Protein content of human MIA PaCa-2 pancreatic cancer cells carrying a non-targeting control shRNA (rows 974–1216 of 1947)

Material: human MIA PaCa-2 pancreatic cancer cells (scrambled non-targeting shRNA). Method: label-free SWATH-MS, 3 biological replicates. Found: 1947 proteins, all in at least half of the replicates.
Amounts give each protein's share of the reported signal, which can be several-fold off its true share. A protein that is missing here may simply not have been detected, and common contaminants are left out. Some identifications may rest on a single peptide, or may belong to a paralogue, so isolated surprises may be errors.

| symbol | abundance (ppm) |
| --- | --- |
| FUBP3 | 76 |
| DECR1 | 75 |
| TFG | 75 |
| WDR77 | 75 |
| GRHPR | 75 |
| KPNA5 | 75 |
| KPNA3 | 75 |
| CKAP5 | 75 |
| ANXA7 | 75 |
| ARL3 | 75 |
| PFDN5 | 74 |
| GNB1 | 74 |
| RPL37A | 74 |
| IDH3A | 74 |
| CHLSN | 74 |
| SNX5 | 74 |
| MCCC2 | 74 |
| OGA | 74 |
| EIF5B | 73 |
| SF1 | 73 |
| RAB6A | 73 |
| CIRBP | 73 |
| RAB5B | 73 |
| MRPL17 | 73 |
| RAB5A | 73 |
| KPNA6 | 73 |
| VBP1 | 73 |
| PYCR2 | 72 |
| RCC1 | 72 |
| WASF2 | 72 |
| PXN | 72 |
| CARHSP1 | 72 |
| DNAJA1 | 72 |
| OXA1L | 72 |
| UGP2 | 72 |
| COPZ1 | 72 |
| CARS1 | 71 |
| TMEM33 | 71 |
| MRPS34 | 71 |
| TNKS1BP1 | 70 |
| LETM1 | 70 |
| TRIP13 | 70 |
| CYRIB | 70 |
| USP11 | 70 |
| CYSTM1 | 70 |
| UGGT1 | 70 |
| SMARCA5 | 70 |
| KHDRBS1 | 69 |
| MTHFD2 | 69 |
| COX6C | 69 |
| ACTR2 | 69 |
| TRMT112 | 69 |
| PRPS1 | 69 |
| NAP1L4 | 68 |
| PNPT1 | 68 |
| MYL6B | 68 |
| SEPTIN11 | 67 |
| FAM136A | 67 |
| YKT6 | 67 |
| CEP170 | 67 |
| GNG12 | 67 |
| NUP62 | 66 |
| CAPZA2 | 66 |
| FKBP10 | 66 |
| BLVRB | 66 |
| SERPINB1 | 66 |
| SPAG9 | 66 |
| HEXIM1 | 66 |
| WDR36 | 66 |
| RAB9A | 66 |
| ZC3H15 | 66 |
| SRP9 | 66 |
| AFG3L2 | 66 |
| CCDC6 | 66 |
| LSM3 | 66 |
| SEC61A1 | 65 |
| IPO9 | 65 |
| CHMP4B | 65 |
| RFC4 | 65 |
| IKBIP | 64 |
| GLS | 64 |
| MGST1 | 64 |
| CAT | 63 |
| PITRM1 | 63 |
| MGST3 | 63 |
| IDE | 63 |
| DSTN | 63 |
| DAP3 | 62 |
| TIAL1 | 62 |
| PFKM | 62 |
| EPHA2 | 62 |
| CBX5 | 62 |
| NFU1 | 62 |
| PPP2R2A | 62 |
| AP1B1 | 62 |
| AP1G1 | 62 |
| RBM8A | 61 |
| GNG10 | 61 |
| FTL | 61 |
| RTN3 | 61 |
| FKBP2 | 61 |
| DIABLO | 61 |
| DDX46 | 61 |
| PSMD7 | 61 |
| NUDCD2 | 61 |
| GRSF1 | 61 |
| VAMP3 | 61 |
| DAZAP1 | 60 |
| EMD | 60 |
| RAB14 | 60 |
| NMT1 | 60 |
| TBCB | 60 |
| ELOB | 60 |
| HPCA | 60 |
| APP | 60 |
| CLNS1A | 60 |
| PLBD1 | 60 |
| ARL1 | 60 |
| AP2M1 | 59 |
| CSNK2A1 | 59 |
| ACSL3 | 59 |
| GNAI2 | 59 |
| VAT1 | 59 |
| CAP2 | 59 |
| AK1 | 58 |
| UBR4 | 58 |
| RRBP1 | 58 |
| HEATR1 | 58 |
| C1orf122 | 57 |
| NTMT1 | 57 |
| LYPLA1 | 57 |
| PGAM5 | 57 |
| MAP1LC3A | 57 |
| IARS2 | 57 |
| STX7 | 57 |
| ADH5 | 57 |
| PLPBP | 56 |
| ATP5F1E | 56 |
| TXLNA | 56 |
| BID | 56 |
| CISD2 | 56 |
| ABHD10 | 56 |
| NHP2 | 55 |
| DHFR2 | 55 |
| EIF2A | 55 |
| H3-3A | 55 |
| CNPY2 | 55 |
| RUFY1 | 55 |
| RALY | 54 |
| SNRPGP15 | 54 |
| KIF11 | 54 |
| PAIP1 | 54 |
| UBQLN4 | 53 |
| PRMT8 | 53 |
| ATOX1 | 53 |
| MRPL43 | 53 |
| TFAM | 53 |
| UBXN7 | 53 |
| BCLAF1 | 53 |
| CIAPIN1 | 53 |
| S100A16 | 52 |
| H1-10 | 52 |
| PPID | 52 |
| NDUFB10 | 52 |
| TOMM70 | 52 |
| NPM3 | 52 |
| CDCP1 | 52 |
| GPD2 | 52 |
| CCDC86 | 52 |
| AIMP2 | 51 |
| POLR2J3 | 51 |
| PFDN1 | 51 |
| SCO1 | 51 |
| ECI1 | 51 |
| MAPK1 | 51 |
| ACOT13 | 51 |
| HTATIP2 | 51 |
| ERO1A | 51 |
| TARDBP | 50 |
| NUP155 | 50 |
| NCAPD2 | 50 |
| EIF6 | 50 |
| RPL10L | 50 |
| PFDN4 | 50 |
| FKBP9 | 50 |
| VMA21 | 49 |
| CSNK2A3 | 49 |
| NSFL1C | 49 |
| TOR1AIP1 | 49 |
| STAU1 | 49 |
| DYNC1LI1 | 49 |
| GCSH | 49 |
| CZIB | 49 |
| SNU13 | 49 |
| DRG1 | 49 |
| DNTTIP2 | 49 |
| STK26 | 48 |
| DR1 | 48 |
| NIPSNAP2 | 48 |
| EIF4E | 48 |
| COPB1 | 48 |
| HSD17B10 | 48 |
| SEC24C | 47 |
| ZFR | 47 |
| LSM7 | 47 |
| PPP1R2B | 47 |
| ISOC1 | 47 |
| C12orf57 | 47 |
| ESD | 47 |
| PPAT | 47 |
| ATP5MF | 47 |
| USO1 | 46 |
| DHCR7 | 46 |
| AK4 | 46 |
| ACTL6A | 46 |
| SF3A3 | 46 |
| ALDH1B1 | 46 |
| NDUFB1 | 46 |
| SEPTIN10 | 46 |
| SNX12 | 46 |
| CLIP1 | 46 |
| BOP1 | 45 |
| WDR43 | 45 |
| CD9 | 45 |
| LSM2 | 45 |
| SEC13 | 45 |
| CPNE8 | 45 |
| SP100 | 45 |
| IVD | 45 |
| RAP2C | 45 |
| PGP | 45 |
| ARPC3 | 45 |
| OCIAD1 | 44 |
| THOP1 | 44 |
| SUCLG1 | 44 |
| DKC1 | 44 |
| UBE2C | 44 |
| SLK | 44 |
| CTNND1 | 44 |
| SNAP29 | 44 |
| CBX1 | 44 |
| UPF1 | 44 |
| PRPSAP2 | 44 |